STEAP2 metalloreductase (Steap2), Rattus norvegicus

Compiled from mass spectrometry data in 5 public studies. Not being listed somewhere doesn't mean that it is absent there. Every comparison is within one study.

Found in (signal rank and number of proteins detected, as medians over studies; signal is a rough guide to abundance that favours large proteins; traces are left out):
kidney tubules | #2200 of 5900 (1 study)
bone marrow mesenchymal stromal cells | #3300 of 7300 (1 study)
kidney | #4000 of 7600 (2 studies, 3900 to 4000)

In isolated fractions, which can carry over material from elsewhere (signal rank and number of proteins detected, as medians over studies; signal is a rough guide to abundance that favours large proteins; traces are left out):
L6 myoblasts, membranes | #1800 of 6200 (1 study)

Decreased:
membrane-enriched fraction of rat L6 myoblast cell line differentiated into myotubes; 3 days of differentiation vs undifferentiated myoblasts: 1.9-fold (n=3)
membrane-enriched fraction of rat L6 myoblast cell line differentiated into myotubes; 7-day myotubes vs undifferentiated myoblasts: 2.3-fold (n=3)